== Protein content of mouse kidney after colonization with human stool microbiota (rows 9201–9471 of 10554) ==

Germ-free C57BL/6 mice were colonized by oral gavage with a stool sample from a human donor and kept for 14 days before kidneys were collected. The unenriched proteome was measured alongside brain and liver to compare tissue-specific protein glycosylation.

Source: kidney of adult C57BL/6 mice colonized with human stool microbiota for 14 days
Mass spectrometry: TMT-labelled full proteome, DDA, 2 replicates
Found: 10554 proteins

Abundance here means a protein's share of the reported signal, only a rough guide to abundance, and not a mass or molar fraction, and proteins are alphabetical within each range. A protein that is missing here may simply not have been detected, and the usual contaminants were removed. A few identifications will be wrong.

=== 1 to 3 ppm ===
Abt1 (Activator of basal transcription 1); Acp5 (Tartrate-resistant acid phosphatase type 5); Adat2 (tRNA-specific adenosine deaminase 2); Adra1b (Alpha-1B adrenergic receptor); Agmo (Alkylglycerol monooxygenase); Ajuba (LIM domain-containing protein ajuba); Alg6 (Dolichyl pyrophosphate Man9GlcNAc2 alpha-1,3-glucosyltransferase); Alk (ALK tyrosine kinase receptor); Amn1 (Protein AMN1 homolog); Amotl1 (Angiomotin-like protein 1); Ap5s1 (AP-5 complex subunit sigma-1); Aptx (Aprataxin); Arfrp1 (ADP-ribosylation factor-related protein 1); Arhgap20 (Rho GTPase-activating protein 20); Arl5b (ADP-ribosylation factor-like protein 5B); Asap3 (Arf-GAP with SH3 domain, ANK repeat and PH domain-containing protein 3); Asb1 (Ankyrin repeat and SOCS box protein 1); Atp12a (Potassium-transporting ATPase alpha chain 2); Avp (Vasopressin-neurophysin 2-copeptin); B4galnt3 (Beta-1,4-N-acetylgalactosaminyltransferase 3); B4galt3 (Beta-1,4-galactosyltransferase 3); Bbs5 (BBSome complex member BBS5); Bcl2 (Apoptosis regulator Bcl-2); Bcl7c (B-cell CLL/lymphoma 7 protein family member C); Brd9 (Bromodomain-containing protein 9).
Bscl2 (Seipin); Btbd1 (BTB/POZ domain-containing protein 1); Btrc (F-box/WD repeat-containing protein 1A); Cacng4 (Voltage-dependent calcium channel gamma-4 subunit); Camta1 (Calmodulin-binding transcription activator 1); Carmil3 (Capping protein, Arp2/3 and myosin-I linker protein 3); Cblc (E3 ubiquitin-protein ligase CBL-C); Ccdc69 (Coiled-coil domain-containing protein 69); Ccdc97 (Coiled-coil domain-containing protein 97); Ccl9 (C-C motif chemokine 9); Ccn2 (CCN family member 2); Ccnd3 (G1/S-specific cyclin-D3); Ccndbp1 (Cyclin-D1-binding protein 1); Cd109 (CD109 antigen); Cdc42ep5 (Cdc42 effector protein 5); Cdh15 (Cadherin-15); Cebpb (CCAAT/enhancer-binding protein beta); Ces1a (Carboxylic ester hydrolase); Cflar (CASP8 and FADD-like apoptosis regulator); Chd7 (Chromodomain-helicase-DNA-binding protein 7); Chmp4c (Charged multivesicular body protein 4c); Chrm3 (Muscarinic acetylcholine receptor M3); Chrna4 (Neuronal acetylcholine receptor subunit alpha-4); Clk1 (Dual specificity protein kinase CLK1); Clk4 (Dual specificity protein kinase CLK4).
Col5a3 (Collagen type V alpha 3 chain); Crcp (DNA-directed RNA polymerase III subunit RPC9); Creb1 (Cyclic AMP-responsive element-binding protein 1); Crp (C-reactive protein); Crybg3 (Beta/gamma crystallin domain-containing protein 3); Ct55 (Cancer/testis antigen 55); Cyp4f16 (Cytochrome P450 CYP4F16); Dcbld2 (Discoidin, CUB and LCCL domain-containing protein 2); Ddx25 (ATP-dependent RNA helicase DDX25); Degs1 (Sphingolipid delta(4)-desaturase DES1); Dennd2a (DENN domain-containing protein 2A); Dennd2d (DENN domain-containing protein 2D); Dnajc18 (DnaJ homolog subfamily C member 18); Dnase1l1 (Deoxyribonuclease-1-like 1); Dok5 (Docking protein 5); Dolpp1 (Dolichyldiphosphatase 1); Dram2 (DNA damage-regulated autophagy modulator protein 2); Drosha (Ribonuclease 3); Dtx2 (Probable E3 ubiquitin-protein ligase DTX2); Dusp16 (Dual-specificity phosphatase 16); Dyrk1b (Dual specificity tyrosine-phosphorylation-regulated kinase 1B); Efcab2 (Dynein regulatory complex protein 8); Efemp2 (EGF-containing fibulin-like extracellular matrix protein 2); Eif4ebp1 (Eukaryotic translation initiation factor 4E-binding protein 1); Entpd3 (Ectonucleoside triphosphate diphosphohydrolase 3).
Eva1b (Protein eva-1 homolog B); Eya3 (Protein phosphatase EYA3); Fam118b (Protein FAM118B); Fap (Prolyl endopeptidase FAP); Faxc (Failed axon connections homolog); Fbln2 (Fibulin-2); Fbln7 (Fibulin-7); Fbrsl1 (Fibrosin-like 1); Fbxl2 (F-box/LRR-repeat protein 2); Fbxo25 (F-box only protein 25); Fbxo27 (F-box only protein 27); Fbxo28 (F-box only protein 28); Fbxo40 (F-box only protein 40); Fbxo46 (F-box only protein 46); Fchsd1 (F-BAR and double SH3 domains protein 1); Fgd3 (FYVE, RhoGEF and PH domain-containing protein 3); Fignl2 (Fidgetin-like protein 2); Fkbp1b (Peptidyl-prolyl cis-trans isomerase FKBP1B); Fv1 (Friend virus susceptibility protein 1); Galnt17 (Polypeptide N-acetylgalactosaminyltransferase 17); Gcfc2 (Intron Large complex component GCFC2); Gemin7 (Gem-associated protein 7); Gid4 (Glucose-induced degradation protein 4 homolog); Gjc2 (Gap junction gamma-2 protein); Glra2 (Glycine receptor subunit alpha-2).
Glra3 (Glycine receptor subunit alpha-3); Golt1b (Vesicle transport protein GOT1B); Gpc3 (Glypican-3); Grin2d (Glutamate receptor ionotropic, NMDA 2D); Hbq1b (Globin d1); Hes1 (Transcription factor HES-1); Hmg20b (SWI/SNF-related matrix-associated actin-dependent regulator of chromatin subfamily E member 1-related); Hps1 (BLOC-3 complex member HPS1); Hs6st2 (Heparan-sulfate 6-O-sulfotransferase 2); Hus1 (Checkpoint protein HUS1); Ice2 (Little elongation complex subunit 2); Ift20 (Intraflagellar transport protein 20 homolog); Iftap (Intraflagellar transport-associated protein); Igdcc4 (Immunoglobulin superfamily DCC subclass member 4); Igkv9-124 (Immunoglobulin kappa chain variable 9-124); Ildr1 (Immunoglobulin-like domain-containing receptor 1); Imp4 (U3 small nucleolar ribonucleoprotein protein IMP4); Inafm2 (InaF motif-containing 2); Insrr (Insulin receptor-related protein); Irak1 (Interleukin-1 receptor-associated kinase 1); Irx2 (Iroquois-class homeodomain protein IRX-2); Islr (Immunoglobulin superfamily containing leucine-rich repeat protein); Itpkc (Inositol-trisphosphate 3-kinase C); Jade1 (Protein Jade-1); Jtb (Protein JTB).
Kbtbd3 (Kelch repeat and BTB domain-containing protein 3); Kcna3 (Potassium voltage-gated channel subfamily A member 3); Kcnj13 (Inward rectifier potassium channel 13); Kcnk12 (MNTK1); Kcnk2 (Potassium channel subfamily K member 2); Kctd20 (BTB/POZ domain-containing protein KCTD20); Kdm4b (Lysine-specific demethylase 4B); Klhdc2 (Kelch domain-containing protein 2); Lamc2 (Laminin subunit gamma-2); Leng1 (Leukocyte receptor cluster member 1 homolog); Lig1 (DNA ligase 1); Lin9 (Protein lin-9 homolog); Lrfn4 (Leucine-rich repeat and fibronectin type-III domain-containing protein 4); Lrrk1 (Leucine-rich repeat serine/threonine-protein kinase 1); Lurap1 (Leucine rich adaptor protein 1); Man1c1 (alpha-1,2-Mannosidase); Mapk13 (Mitogen-activated protein kinase 13); Mapkbp1 (Mitogen-activated protein kinase-binding protein 1); Marchf6 (E3 ubiquitin-protein ligase MARCHF6); Marveld1 (MARVEL domain-containing protein 1); Matk (Megakaryocyte-associated tyrosine-protein kinase); Megf9 (Multiple epidermal growth factor-like domains protein 9); Mettl21A (Protein N-lysine methyltransferase METTL21A); Mettl6 (tRNA N(3)-cytidine methyltransferase METTL6); Mier3 (Mesoderm induction early response protein 3).
Mknk1 (MAP kinase-interacting serine/threonine-protein kinase 1); Mlip (Muscular LMNA-interacting protein); Mnt (Max-binding protein MNT); Moxd1 (DBH-like monooxygenase protein 1); Mplkip (M-phase-specific PLK1-interacting protein); Mtco1 (Cytochrome c oxidase subunit 1); Mterf1b (Transcription termination factor 1b, mitochondrial); Mtnap1 (Mitochondrial nucleoid-associated protein 1); Myrip (Rab effector MyRIP); Nanos1 (Nanos homolog 1); Neto1 (Neuropilin and tolloid-like protein 1); Nfatc3 (Nuclear factor of activated T-cells, cytoplasmic 3); Nicn1 (Nicolin-1); Nip7 (60S ribosome subunit biogenesis protein NIP7 homolog); Nipa2 (Magnesium transporter NIPA2); Nkapd1 (NKAP domain-containing 1); Nktr (NK-tumor recognition protein); Nlk (Serine/threonine-protein kinase NLK); Nmnat2 (Nicotinamide/nicotinic acid mononucleotide adenylyltransferase 2); Nop10 (H/ACA ribonucleoprotein complex subunit 3); Nr2c1 (Nuclear receptor subfamily 2 group C member 1); Nsmce1 (Non-structural maintenance of chromosomes element 1 homolog); Nuak2 (NUAK family SNF1-like kinase 2); Nudt1 (Oxidized purine nucleoside triphosphate hydrolase); Nudt17 (m7GpppN-mRNA hydrolase NUDT17).
Oas1a (2'-5'-oligoadenylate synthase 1A); Ocln (Occludin); Otud3 (OTU domain-containing protein 3); P4htm (Transmembrane prolyl 4-hydroxylase); Paat (ATPase PAAT); Paqr4 (Progestin and adipoQ receptor family member 4); Pcbp4 (Poly(rC)-binding protein 4); Pcsk6 (Proprotein convertase subtilisin/kexin type 6); Pdyn (Proenkephalin-B); Peli2 (E3 ubiquitin-protein ligase pellino homolog 2); Penk (Proenkephalin-A); Pip5k1b (Phosphatidylinositol 4-phosphate 5-kinase type-1 beta); Plcd4 (1-phosphatidylinositol 4,5-bisphosphate phosphodiesterase delta-4); Plekhh3 (Pleckstrin homology domain-containing family H member 3); Plekhm3 (Pleckstrin homology domain-containing family M member 3); Polk (DNA polymerase kappa); Ppp1r14c (Protein phosphatase 1 regulatory subunit 14C); Ppp1r3g (Protein phosphatase 1 regulatory subunit 3G); Prelid1 (PRELI domain-containing protein 1, mitochondrial); Prkd3 (Serine/threonine-protein kinase D3); Prob1 (Proline-rich basic protein 1); Prss23 (Serine protease 23); Pus7l (Pseudouridylate synthase PUS7L); Q8K207 (Uncharacterized protein C1orf21 homolog); Rab20 (Ras-related protein Rab-20).
Ranbp17 (Ran-binding protein 17); Rasl12 (Ras-like protein family member 12); Rcan2 (Calcipressin-2); Rdh5 (Retinol dehydrogenase 5); Rgcc (Regulator of cell cycle RGCC); Rhou (Rho-related GTP-binding protein RhoU); Rnf157 (E3 ubiquitin ligase Rnf157); Rora (Nuclear receptor ROR-alpha); Rrp36 (Ribosomal RNA processing protein 36 homolog); Rxrb (Retinoic acid receptor RXR-beta); Samd1 (Sterile alpha motif domain-containing protein 1); Samd8 (Sphingomyelin synthase-related protein 1); Satb2 (DNA-binding protein SATB2); Sesn1 (Sestrin-1); Setd1b (Histone-lysine N-methyltransferase SETD1B); Sgk3 (Serine/threonine-protein kinase Sgk3); Shc2 (SHC-transforming protein 2); Slc22a3 (Solute carrier family 22 member 3); Slc26a2 (Sulfate transporter); Slc29a2 (Equilibrative nucleoside transporter 2); Slc35d2 (Nucleotide sugar transporter SLC35D2); Slc38a2 (Sodium-coupled neutral amino acid symporter 2); Slc4a11 (Solute carrier family 4 member 11); Slc52a2 (Solute carrier family 52, riboflavin transporter, member 2); Slc52a3 (Solute carrier family 52, riboflavin transporter, member 3).
Slf1 (SMC5-SMC6 complex localization factor protein 1); Slitrk2 (SLIT and NTRK-like protein 2); Smad1 (Mothers against decapentaplegic homolog 1); Snx10 (Sorting nexin-10); Sp1 (Transcription factor Sp1); Spred2 (Sprouty-related, EVH1 domain-containing protein 2); Ssbp2 (Single-stranded DNA-binding protein 2); St8sia3 (Alpha-N-acetylneuraminate alpha-2,8-sialyltransferase ST8SIA3); Stk17b (Serine/threonine-protein kinase 17B); Svep1 (Sushi, von Willebrand factor type A, EGF and pentraxin domain-containing protein 1); Sycn (Syncollin); Syt10 (Synaptotagmin-10); Syt11 (Synaptotagmin-11); Sytl5 (Synaptotagmin-like protein 5); Taf5l (TAF5-like RNA polymerase II p300/CBP-associated factor-associated factor 65 kDa subunit 5L); Tbpl1 (TATA box-binding protein-like 1); Tgfb1 (Transforming growth factor beta-1 proprotein); Tifa (TRAF-interacting protein with FHA domain-containing protein A); Tlr2 (Toll-like receptor 2); Tmed6 (Transmembrane emp24 domain-containing protein 6); Tmeff1 (Tomoregulin-1); Tmem104 (Transmembrane protein 104); Tmem161a (Transmembrane protein 161A); Tnfaip8l1 (Tumor necrosis factor alpha-induced protein 8-like protein 1); Tnrc6a (Trinucleotide repeat-containing gene 6A protein).
Trarg1 (Trafficking regulator of GLUT4 1); Trim44 (Tripartite motif-containing protein 44); Trmt10a (tRNA methyltransferase 10 homolog A); Trpc3 (Short transient receptor potential channel 3); Tsga10 (Testis-specific gene 10 protein); Tspan5 (Tetraspanin-5); Tuft1 (Tuftelin); Ube2w (Ubiquitin-conjugating enzyme E2 W); Ubn1 (Ubinuclein-1); Unc13b (Protein unc-13 homolog B); Usp1 (Ubiquitin carboxyl-terminal hydrolase 1); Vcpkmt (Protein N-lysine methyltransferase METTL21D); Vip (VIP peptides); Vsig10 (V-set and immunoglobulin domain-containing protein 10); Yjefn3 (YjeF N-terminal domain-containing protein 3); Zbtb33 (Transcriptional regulator Kaiso); Zfp407 (Zinc finger protein 407); Zmat4 (Zinc finger matrin-type protein 4); Znf131 (Zinc finger protein 131); Znf524 (Zinc finger protein 524); Znf746 (Zinc finger protein 746).